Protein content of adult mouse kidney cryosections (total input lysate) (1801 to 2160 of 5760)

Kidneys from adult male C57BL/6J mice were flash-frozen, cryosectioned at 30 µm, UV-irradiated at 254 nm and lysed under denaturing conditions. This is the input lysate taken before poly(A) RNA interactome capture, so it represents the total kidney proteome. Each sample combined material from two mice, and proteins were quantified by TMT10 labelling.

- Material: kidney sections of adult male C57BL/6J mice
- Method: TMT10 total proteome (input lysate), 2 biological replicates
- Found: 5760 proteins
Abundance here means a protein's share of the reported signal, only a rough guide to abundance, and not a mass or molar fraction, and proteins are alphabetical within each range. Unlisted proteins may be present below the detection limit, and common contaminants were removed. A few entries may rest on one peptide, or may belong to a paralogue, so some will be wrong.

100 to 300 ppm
A1cf (APOBEC1 complementation factor) [Q5YD48]; Aars2 (Alanine--tRNA ligase, mitochondrial) [Q14CH7]; Abcf2 (ATP-binding cassette sub-family F member 2) [Q99LE6]; Abhd16a (Phosphatidylserine lipase ABHD16A) [Q9Z1Q2]; Abi1 (Abl interactor 1) [B7ZCU0]; Ablim1 (Actin-binding LIM protein 1) [E9Q9C0]; Acacb (Acetyl-CoA carboxylase 2) [E9Q4Z2]; Acnat1 (Acyl-coenzyme A amino acid N-acyltransferase 1) [A2AKK5]; Apool (MICOS complex subunit Mic27) [Q78IK4]; Arglu1 (Arginine and glutamate-rich protein 1) [A0A140LIS5]; Arhgef7 (Rho guanine nucleotide exchange factor 7) [Q9ES28]; Arpc4 (Actin-related protein 2/3 complex subunit 4) [P59999]; Astn2 (Astrotactin-2) [Q80Z10]; Atp6v0c (V-type proton ATPase proteolipid subunit) [A3KML5].
Baiap2 (Brain-specific angiogenesis inhibitor 1-associated protein 2) [B1AZ46]; BC017158 (Protein BC017158) [A0A0R4J0B5]; Bckdhb (2-oxoisovalerate dehydrogenase subunit beta, mitochondrial) [Q6P3A8]; Bop1 (Ribosome biogenesis protein BOP1) [P97452]; C8b (Complement component C8 beta chain) [Q8BH35]; Ca14 (Carbonic anhydrase 14) [Q9WVT6]; Cars2 (Probable cysteine--tRNA ligase, mitochondrial) [Q8BYM8]; Cdipt (CDP-diacylglycerol--inositol 3-phosphatidyltransferase) [A0A0U1RP13]; Chm (Rab proteins geranylgeranyltransferase component A 1) [A2AD03]; Cit (Citron Rho-interacting kinase) [D3YU89]; Clcc1 (Chloride channel CLIC-like 1, isoform CRA_a) [A2AEM2]; Clcn5 (H(+)/Cl(-) exchange transporter 5) [Q9WVD4]; Clic1 (Chloride intracellular channel protein) [Q542F1]; Cox6a2 (Cytochrome c oxidase subunit 6A2, mitochondrial) [P43023].
Cpq (Carboxypeptidase Q) [Q9WVJ3]; Cr1l (Complement component receptor 1-like protein) [Q64735]; Cspg4 (Chondroitin sulfate proteoglycan 4) [Q8VHY0]; Ctr9 (RNA polymerase-associated protein CTR9 homolog) [Q62018]; Czib (Protein 0610037L13Rik) [A2A8E2]; Dctn4 (Dynactin subunit 4) [Q8CBY8]; Dhtkd1 (2-oxoadipate dehydrogenase complex component E1) [A2ATU0]; Drg2 (Developmentally-regulated GTP-binding protein 2) [Q9QXB9]; Eif2b1 (Eukaryotic translation initiation factor 2B, subunit 1 (Alpha)) [Q3UZR8]; Eif3k (Eukaryotic translation initiation factor 3 subunit K) [Q9DBZ5]; Eloa (Elongin-A) [Q8CB77]; Fau (Ubiquitin-like FUBI-ribosomal protein eS30 fusion protein) [P62862]; Flad1 (FAD synthase) [Q8R123]; Flot1 (Flotillin-1) [O08917].
Gas8 (Growth arrest specific 8) [Q49MD7]; Glrx3 (Glutaredoxin-3) [Q9CQM9]; Gnai2 (Guanine nucleotide-binding protein G(i) subunit alpha-2) [P08752]; Hist2h3b (Histone H3) [B9EI85]; Hsd11b2 (11-beta-hydroxysteroid dehydrogenase type 2) [P51661]; Htatip2 (Oxidoreductase HTATIP2) [Q3U816]; Ilf2 (Interleukin enhancer-binding factor 2) [Q9CXY6]; Itm2b (Integral membrane protein 2B) [O89051]; Ivns1abp (Influenza virus NS1A-binding protein homolog) [Q920Q8]; Lamtor1 (Ragulator complex protein LAMTOR1) [A0A0A6YX02]; Lims1 (LIM and senescent cell antigen-like domains 1, isoform CRA_a) [A0A0R4J005]; Lmtk2 (Serine/threonine-protein kinase LMTK2) [Q3TYD6]; Lpcat3 (Lysophospholipid acyltransferase 5) [Q91V01]; Lum (Lumican) [P51885].
Man2b1 (Lysosomal alpha-mannosidase) [O09159]; Mcam (Cell surface glycoprotein MUC18) [Q8R2Y2]; Mob2 (MOB kinase activator 2) [Q8VI63]; Mrtfb (Megakaryoblastic leukemia 2 isoform 3) [G3X8R8]; Myef2 (Myelin expression factor 2) [A2ATP5]; Myom1 (Myomesin-1) [Q62234]; Naglu (Alpha-N-acetylglucosaminidase) [O88325]; Ncan (Neurocan core protein) [A0A0R4IZX5]; Ndufa13 (NADH dehydrogenase [ubiquinone] 1 alpha subcomplex subunit 13) [Q9ERS2]; Ndufa5 (NADH dehydrogenase [ubiquinone] 1 alpha subcomplex subunit 5) [Q9CPP6]; Ndufa8 (NADH dehydrogenase [ubiquinone] 1 alpha subcomplex subunit 8) [Q9DCJ5]; Neu1 (Sialidase-1) [O35657]; Nf1 (Neurofibromin) [Q04690]; Niban1 (Protein Niban 1) [Q3UW53].
Niban2 (Protein Niban 2) [Q8R1F1]; Nme3 (Nucleoside diphosphate kinase 3) [Q9WV85]; Nqo2 (Ribosyldihydronicotinamide dehydrogenase [quinone]) [Q9JI75]; Nsdhl (NAD(P) dependent steroid dehydrogenase-like) [Q3US15]; Numb (Protein numb homolog) [Q9QZS3]; Ola1 (Obg-like ATPase 1) [Q9CZ30]; Osbp (Oxysterol-binding protein 1) [Q3B7Z2]; Osbpl6 (Oxysterol-binding protein) [F8WIZ7]; Pdk2 ([Pyruvate dehydrogenase (acetyl-transferring)] kinase isozyme 2, mitochondrial) [Q9JK42]; Pex11a (Peroxisomal membrane protein 11A) [Q9Z211]; Pgap1 (GPI inositol-deacylase) [Q3UUQ7]; Phka2 (Phosphorylase b kinase regulatory subunit alpha, liver isoform) [A2AHQ7]; Phkb (Phosphorylase b kinase regulatory subunit beta) [Q7TSH2]; Pi4k2a (Phosphatidylinositol 4-kinase type 2-alpha) [Q2TBE6].
Plcb3 (1-phosphatidylinositol 4,5-bisphosphate phosphodiesterase beta-3) [P51432]; Ppfia3 (Liprin-alpha-3) [P60469]; Prkag1 (5'-AMP-activated protein kinase subunit gamma-1) [O54950]; Prosc (Proline synthase co-transcribed bacterial homolog protein) [Q544R1]; Prune1 (Exopolyphosphatase PRUNE1) [Q8BIW1]; Ptpn23 (Tyrosine-protein phosphatase non-receptor type 23) [Q6PB44]; Rab21 (Ras-related protein Rab-21) [P35282]; Rab24 (Ras-related protein Rab-24) [P35290]; Rars2 (Probable arginine--tRNA ligase, mitochondrial) [Q3U186]; Rcc1 (Rcc1 protein) [Q6PFB2]; Rpl36a (Large ribosomal subunit protein eL42) [P83882]; Rps10 (Small ribosomal subunit protein eS10) [P63325]; Sae1 (SUMO-activating enzyme subunit 1) [Q9R1T2]; Samhd1 (Deoxynucleoside triphosphate triphosphohydrolase SAMHD1) [Q60710].
Scrn2 (Secernin-2) [Q8VCA8]; Sec24a (Protein transport protein Sec24A) [A2AA71]; Skic2 (Superkiller complex protein 2) [Q6NZR5]; Skic8 (Superkiller complex protein 8) [A0MNP4]; Slc25a19 (Mitochondrial thiamine pyrophosphate carrier) [Q9DAM5]; Smg1 (Serine/threonine-protein kinase SMG1) [Q8BKX6]; Snx18 (Sorting nexin) [Q8C788]; Snx4 (Sorting nexin-4) [Q91YJ2]; Spcs2 (Signal peptidase complex subunit 2) [A0A140LHG8]; Srgap3 (SLIT-ROBO Rho GTPase-activating protein 3) [E9QN14]; Srrm1 (Serine/arginine repetitive matrix protein 1) [A2A8V8]; Ssbp1 (Single-stranded DNA-binding protein) [Q8R2K3]; Stard10 (PCTP-like protein) [Q0VG22]; Synrg (Synergin gamma) [Q5SV85].
Tbc1d10b (TBC1 domain family member 10B) [Q8BHL3]; Them4 (Acyl-coenzyme A thioesterase THEM4) [Q3UUI3]; Thoc1 (THO complex subunit 1) [Q8R3N6]; Tmigd1 (Transmembrane and immunoglobulin domain-containing protein 1) [Q9D7L8]; Tnni3 (Troponin I, cardiac muscle) [P48787]; Tpp1 (Tripeptidyl-peptidase 1) [O89023]; Trappc9 (Trafficking protein particle complex subunit 9) [Q3U0M1]; Trnt1 (CCA tRNA nucleotidyltransferase 1, mitochondrial) [Q8K1J6]; Ttr (Transthyretin) [P07309]; Ube2o ((E3-independent) E2 ubiquitin-conjugating enzyme UBE2O) [Q6ZPJ3]; Ubr3 (E3 ubiquitin-protein ligase UBR3) [F6QC57]; Ubxn4 (UBX domain containing 2, isoform CRA_a) [A0A0R4J078]; Usp10 (Ubiquitin carboxyl-terminal hydrolase 10) [P52479]; Vamp7 (Vesicle-associated membrane protein 7) [P70280].
Vapa (Vesicle-associated membrane protein-associated protein A) [Q9WV55]; Vapb (Vesicle-associated membrane protein, associated protein B and C) [Q8BH80]; Vps36 (Vacuolar protein sorting 36 (Yeast)) [Q3TSR1]; Vps52 (Vacuolar protein sorting-associated protein 52 homolog) [Q8C754]; Vps53 (Vacuolar protein sorting-associated protein 53 homolog) [E9PXG9]; Wdr48 (WD repeat-containing protein 48) [Q8BH57]; Ywhah (14-3-3 protein eta) [P68510]; Zfp326 (DBIRD complex subunit ZNF326) [A0A0R4J098].

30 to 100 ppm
Aamp (Protein Aamp) [J3QN89]; Abcb10 (ATP-binding cassette sub-family B member 10, mitochondrial) [Q9JI39]; Abcb9 (ABC-type oligopeptide transporter ABCB9) [Q9JJ59]; Abcf3 (ATP-binding cassette sub-family F member 3) [Q8K268]; Abr (Active breakpoint cluster region-related protein) [E9PUE7]; Acaa1a (3-ketoacyl-CoA thiolase A, peroxisomal) [Q921H8]; Acaa1b (3-ketoacyl-CoA thiolase B, peroxisomal) [Q3UKM0]; Acot11 (Acyl-CoA thioesterase 11) [Q543P6]; Aimp2 (Aminoacyl tRNA synthase complex-interacting multifunctional protein 2) [Q8R010]; Aldh1b1 (Aldehyde dehydrogenase X, mitochondrial) [Q9CZS1]; Ap2s1 (AP-2 complex subunit sigma) [P62743]; Api5 (Apoptosis inhibitor 5) [O35841]; Arfgap1 (ADP-ribosylation factor GTPase-activating protein 1) [Q3TGS9]; Arhgap24 (Rho GTPase activating protein 24, isoform CRA_b) [G3X9N1]; Arpc5 (Actin-related protein 2/3 complex subunit 5) [Q9CPW4]; Arrb1 (Beta-arrestin-1) [J3QNU6]; Arsb (Arylsulfatase B) [A0A0R4J138]; Ascc3 (Activating signal cointegrator 1 complex subunit 3) [E9PZJ8]; Atg2b (Autophagy-related protein 2 homolog B) [Q80XK6]; Athl1 (Acid trehalase-like protein 1) [F6QM56].
Atp2a3 (Calcium-transporting ATPase) [B1ATS4]; Atp5mf (ATP synthase F(0) complex subunit f, mitochondrial) [P56135]; Atp7a (Copper-transporting ATPase 1) [A2AG68]; Atp9a (Phospholipid-transporting ATPase) [A2AQC3]; Bcap29 (B-cell receptor-associated protein 29) [Q542A1]; Bco2 (Beta,beta-carotene 9',10'-oxygenase) [Q3KNZ2]; Ca1 (Carbonic anhydrase 1) [P13634]; Ca15 (Carbonic anhydrase 15) [Q99N23]; Cadm1 (Cell adhesion molecule 1) [E9PYN1]; Calb2 (Calretinin) [Q08331]; Capza2 (F-actin-capping protein subunit alpha-2) [P47754]; Carm1 (Histone-arginine methyltransferase CARM1) [D3YUP1]; Casp6 (Caspase-6) [O08738]; Cav1 (Caveolin-1) [P49817]; Cd47 (Leukocyte surface antigen CD47) [Q61735]; Cdh2 (Cadherin-2) [D3YYT0]; Cenpv (Centromere protein V) [Q9CXS4]; Clcn3 (H(+)/Cl(-) exchange transporter 3) [P51791]; Cldnd1 (Claudin domain-containing protein 1) [Q9CQX5]; Crk (Adapter molecule crk) [Q64010].
Cyp4a12a (Cytochrome P450 4A12A) [Q91WL5]; D3Z1N9; Daam2 (Disheveled-associated activator of morphogenesis 2) [Q80U19]; Dag1 (Dystroglycan) [Q544G5]; Dctn2 (Dynactin 2) [Q3TPZ5]; Ddi2 (Protein DDI1 homolog 2) [A2ADY9]; Ddit4l (DNA damage-inducible transcript 4-like protein) [B2RVG4]; Dip2a (Disco-interacting protein 2 homolog A) [D3Z7D3]; Dkc1 (H/ACA ribonucleoprotein complex subunit DKC1) [Q9ESX5]; Dnajc2 (DnaJ homolog subfamily C member 2) [E9Q9H2]; Dpp9 (Dipeptidyl peptidase 9) [Q8BVG4]; Dync1li1 (Cytoplasmic dynein 1 light intermediate chain 1) [Q3TWG5]; Dync1li2 (Cytoplasmic dynein 1 light intermediate chain 2) [Q6PDL0]; Eci3 (Enoyl-CoA delta isomerase 3, peroxisomal) [Q78JN3]; Ehd2 (EH domain-containing protein 2) [Q8BH64]; Eif2b5 (Translation initiation factor eIF2B subunit epsilon) [Q8CHW4]; Eif4h (Eukaryotic translation initiation factor 4H) [Q9WUK2]; Elp3 (Elongator complex protein 3) [Q9CZX0]; Eml1 (Echinoderm microtubule-associated protein-like 1) [D6RII3]; Eps15l1 (Epidermal growth factor receptor substrate 15-like 1) [Q60902].
Erap1 (Endoplasmic reticulum aminopeptidase 1) [Q9EQH2]; Exoc3 (Exocyst complex component 3) [Q6KAR6]; Fam234a (Protein FAM234A) [Q8C0Z1]; Fbxo22 (F-box only protein 22) [Q78JE5]; Fdx1 (Adrenodoxin, mitochondrial) [P46656]; Fryl (Protein Fryl) [F8VQ05]; Fut8 (Alpha-(1,6)-fucosyltransferase) [Q9WTS2]; G0s2 (G0/G1 switch protein 2) [Q545U0]; Gabbr2 (Gamma-aminobutyric acid type B receptor subunit 2) [Q80T41]; Galns (N-acetylgalactosamine-6-sulfatase) [Q571E4]; Ggt5 (Glutathione hydrolase 5 proenzyme) [Q9Z2A9]; Golga3 (Golgin subfamily A member 3) [A0A0R4J1H6]; Gps1 (COP9 signalosome complex subunit 1) [A0A140LJB7]; Gstt1 (Glutathione S-transferase theta-1) [Q64471]; Gtf2f1 (General transcription factor IIF subunit 1) [Q3THK3]; Gtf2i (General transcription factor II-I) [G3UYD0]; Hdgfl2 (Hepatoma-derived growth factor-related protein 2) [Q3UMU9]; Hdgfl3 (Hepatoma-derived growth factor-related protein 3) [Q9JMG7]; Hexb (Beta-hexosaminidase subunit beta) [P20060]; Hnrnph3 (MCG11326, isoform CRA_b) [D3YWT1].
Hspa12b (Heat shock 70 kDa protein 12B) [Q9CZJ2]; Hycc2 (Hyccin 2) [Q8C729]; Ik (Protein Red) [Q9Z1M8]; Isca2 (Iron-sulfur cluster assembly 2 homolog, mitochondrial) [Q9DCB8]; Iyd (Iodotyrosine deiodinase 1) [Q9DCX8]; Jak1 (Tyrosine-protein kinase) [B1ASP2]; Kcnj16 (Inward rectifier potassium channel 16) [Q9Z307]; Kif1a (Kinesin family member 1A) [G3UW47]; Kif1b (Kinesin-like protein KIF1B) [Q60575]; Kl (Klotho) [O35082]; Klkb1 (Plasma kallikrein) [P26262]; Larp4 (La-related protein 4) [E9Q066]; Ldhal6b (L-lactate dehydrogenase) [Q8BVP2]; Lin7a (Protein lin-7 homolog A) [Q8JZS0]; Magohb (Mago nashi protein) [A0A023T778]; Mark2 (Serine/threonine-protein kinase MARK2) [E9QMP6]; Memo1 (Protein MEMO1) [Q91VH6]; Mical3 ([F-actin]-monooxygenase MICAL3) [Q8CJ19]; Micu1 (Calcium uptake protein 1, mitochondrial) [Q8VCX5]; Mink1 (Misshapen-like kinase 1) [G3X9G2].
Mmaa (Methylmalonic aciduria type A homolog, mitochondrial) [Q8C7H1]; Mpc2 (Mitochondrial pyruvate carrier 2) [Q9D023]; Mpv17l (Mpv17-like protein) [Q99MS3]; Mrps30 (Large ribosomal subunit protein mL65) [Q9D0G0]; Mrps5 (Small ribosomal subunit protein uS5m) [Q99N87]; Myl12b (Myosin regulatory light chain 12B) [Q3THE2]; Naa25 (N-alpha-acetyltransferase 25, NatB auxiliary subunit) [Q8BWZ3]; Nans (N-acetylneuraminate-9-phosphate synthase) [Q99J77]; Nap1l4 (Nucleosome assembly protein 1-like 4) [A2RSB1]; Nars2 (Asparaginyl-tRNA synthetase) [Q8BGV0]; Ncoa7 (Nuclear receptor coactivator 7) [Q6DFV7]; Ndufaf2 (NADH dehydrogenase [ubiquinone] 1 alpha subcomplex assembly factor 2) [Q59J78]; Nhlrc3 (NHL repeat-containing protein 3) [Q8CCH2]; Nhsl2 (NHS-like protein 2) [B1AXH1]; Nipsnap3b (Protein NipSnap homolog 3B) [Q9CQE1]; Nisch (Nischarin) [Q80TM9]; Npepl1 (Probable aminopeptidase NPEPL1) [Q6NSR8]; Nubpl (Iron-sulfur cluster transfer protein NUBPL) [Q9CWD8]; Nudc (Nuclear migration protein nudC) [O35685]; Nudcd1 (NudC domain-containing protein 1) [Q6PIP5].
Nup107 (Nuclear pore complex protein Nup107) [Q8BH74]; Nup133 (Nuclear pore complex protein Nup133) [Q8R0G9]; Nup214 (Nuclear pore complex protein Nup214) [Q80U93]; Nup93 (Nuclear pore complex protein Nup93) [Q8BJ71]; Odr4 (Protein BC003331) [A0A0A0MQB0]; Ogt (UDP-N-acetylglucosamine--peptide N-acetylglucosaminyltransferase 110 kDa subunit) [Q8CGY8]; P01644 (Ig kappa chain V-V region HP R16.7); Pacs1 (Phosphofurin acidic cluster sorting protein 1) [Q8K212]; Pacsin3 (Protein kinase C and casein kinase II substrate protein 3) [Q543N7]; Pdp2 ([Pyruvate dehydrogenase [acetyl-transferring]]-phosphatase 2, mitochondrial) [Q504M2]; Pgp (Glycerol-3-phosphate phosphatase) [Q8CHP8]; Phc3 (Phc3 protein) [B7ZNA5]; Pinx1 (PIN2/TERF1-interacting telomerase inhibitor 1) [Q9CZX5]; Pitpnb (Phosphatidylinositol transfer protein beta isoform) [P53811]; Plcl1 (Inactive phospholipase C-like protein 1) [Q3USB7]; Plekhf2 (Pleckstrin homology domain-containing family F member 2) [Q91WB4]; Plrg1 (Pleiotropic regulator 1) [Q922V4]; Plscr1 (Phospholipid scramblase 1) [Q9JJ00]; Plscr2 (Phospholipid scramblase 2) [Q9DCW2]; Plxdc2 (Plexin domain-containing protein 2) [B1AY85].
Poldip2 (Polymerase delta-interacting protein 2) [Q91VA6]; Ppcs (Phosphopantothenate--cysteine ligase) [Q8VDG5]; Ppm1f (Protein phosphatase 1F) [Q8CGA0]; Ppp1cb (Serine/threonine-protein phosphatase PP1-beta catalytic subunit) [P62141]; Ppp1r9a (Protein Ppp1r9a) [H3BJD6]; Ppp1r9b (Neurabin-2) [Q6R891]; Preb (Prolactin regulatory element binding, isoform CRA_c) [Q3UAP1]; Prkaca (cAMP-dependent protein kinase catalytic subunit alpha) [P05132]; Prpf31 (U4/U6 small nuclear ribonucleoprotein Prp31) [Q8CCF0]; Prpf4 (PRP4 pre-mRNA processing factor 4 homolog (Yeast)) [Q059T9]; Psmc6 (26S proteasome regulatory subunit 10B) [P62334]; Psme1 (Proteasome activator complex subunit 1) [G3UXZ5]; Ptk7 (Inactive tyrosine-protein kinase 7) [Q8BKG3]; Ptpn9 (Tyrosine-protein phosphatase non-receptor type 9) [O35239]; Ptprd (Receptor-type tyrosine-protein phosphatase delta) [Q64487]; Pxmp4 (Peroxisomal membrane protein 4) [Q9JJW0]; Ran (GTP-binding nuclear protein Ran) [P62827]; Rassf8 (Ras association domain-containing protein 8) [Q8CJ96]; Rbm15 (RNA-binding protein 15) [Q0VBL3]; Rbm28 (RNA-binding protein 28) [Q8CGC6].
Rbm8a (RNA-binding protein 8A) [Q9CWZ3]; Rhot2 (Mitochondrial Rho GTPase 2) [Q8JZN7]; Rigi (Antiviral innate immune response receptor RIG-I) [Q6Q899]; Rnf123 (E3 ubiquitin-protein ligase RNF123) [Q5XPI3]; Rps13 (Small ribosomal subunit protein uS15) [P62301]; Rps16 (40S ribosomal protein S16) [A4FUS1]; Rptor (Regulatory-associated protein of mTOR) [A2ACM0]; Rrp1 (Ribosomal RNA processing protein 1 homolog A) [P56183]; Rsl1d1 (Ribosomal L1 domain-containing protein 1) [Q8BVY0]; Rufy1 (RUN and FYVE domain-containing protein 1) [Q8BIJ7]; Rufy3 (Protein RUFY3) [Q9D394]; Scrn1 (Secernin-1) [Q9CZC8]; Sept11 (Septin-11) [A0A0J9YTY0]; Serpina1a (Alpha-1-antitrypsin 1-1) [A0A0A0MQA3]; Sf3a3 (Splicing factor 3A subunit 3) [Q58E59]; Sfxn2 (Sideroflexin) [Q3UC14]; Sgip1 (SH3-containing GRB2-like protein 3-interacting protein 1) [Q8VD37]; Shisa6 (Protein shisa-6) [Q3UH99]; Sis (Platelet-derived growth factor subunit B) [F8VQM5]; Skt (Sickle tail protein) [A2AQ25].
Slc11a2 (Natural resistance-associated macrophage protein 2) [P49282]; Slc19a1 (Reduced folate transporter) [P41438]; Slc22a2 (Solute carrier family 22 member 2) [O70577]; Slc25a22 (Mitochondrial glutamate carrier 1) [Q9D6M3]; Slc30a7 (Zinc transporter 7) [Q9JKN1]; Smpd2 (Sphingomyelin phosphodiesterase 2) [O70572]; Snrpg (Small nuclear ribonucleoprotein G) [P62309]; Sntb1 (Beta-1-syntrophin) [Q99L88]; Spg7 (Paraplegin) [D3YZN4]; Ssr4 (Signal sequence receptor, delta, isoform CRA_b) [Q3TVJ8]; Ssrp1 (FACT complex subunit SSRP1) [A2AW05]; Strn3 (Striatin-3) [B2RQS1]; Stx7 (Syntaxin-7) [O70439]; Sult1c2 (Sulfotransferase 1C2) [Q9D939]; Supv3l1 (ATP-dependent RNA helicase SUPV3L1, mitochondrial) [Q80YD1]; Svil (Supervillin) [E9Q3Z5]; Synpo (Synaptopodin) [E9Q3E2]; Tbc1d17 (TBC1 domain family member 17) [Q8BYH7]; Tbl2 (Transducin beta-like protein 2) [Q9R099]; Tecpr1 (Tectonin beta-propeller repeat-containing protein 1) [Q80VP0].
Tex2 (Testis-expressed protein 2) [Q6ZPJ0]; Timm50 (Mitochondrial import inner membrane translocase subunit TIM50) [Q9D880]; Tmem126a (Transmembrane protein 126A) [Q9D8Y1]; Tmem41b (Transmembrane protein 41B) [Q8K1A5]; Trip6 (Thyroid hormone receptor interactor 6) [B2RS30]; Tubb5 (Tubulin beta-5 chain) [P99024]; Txndc5 (Thioredoxin domain-containing protein 5) [E9PXX7]; Txnl1 (Thioredoxin-like protein 1) [Q8CDN6]; Uba3 (NEDD8-activating enzyme E1 catalytic subunit) [Q8C878]; Ubap2l (Ubiquitin-associated protein 2-like) [Q80X50]; Ube2h (Ubiquitin-conjugating enzyme E2 H) [E9Q3U1]; Ugt8 (2-hydroxyacylsphingosine 1-beta-galactosyltransferase) [Q64676]; Unc45a (Protein unc-45 homolog A) [Q99KD5]; Usp39 (Ubiquitin carboxyl-terminal hydrolase 39) [Q3TIX9]; Usp4 (Ubiquitin carboxyl-terminal hydrolase 4) [A0A0A6YW28]; Vps18 (Vacuolar protein sorting-associated protein 18 homolog) [Q8R307]; Vps33b (Vacuolar protein sorting-associated protein 33B) [P59016]; Washc3 (WASH complex subunit 3) [Q9CR27]; Wdr11 (Bromodomain and WD repeat domain containing 2, isoform CRA_a) [G5E8J3]; Wdr13 (WD repeat domain 13) [Q32P16].
Xpnpep3 (Xaa-Pro aminopeptidase 3) [B7ZMP1]; Yes1 (Tyrosine-protein kinase Yes) [Q04736]; Ylpm1 (YLP motif-containing protein 1) [D3YWX2]; Ywhab (14-3-3 protein beta/alpha) [Q9CQV8]; Zbtb20 (Zinc finger and BTB domain-containing protein 20) [Q8K0L9]; Zfr (Zinc finger RNA-binding protein) [O88532].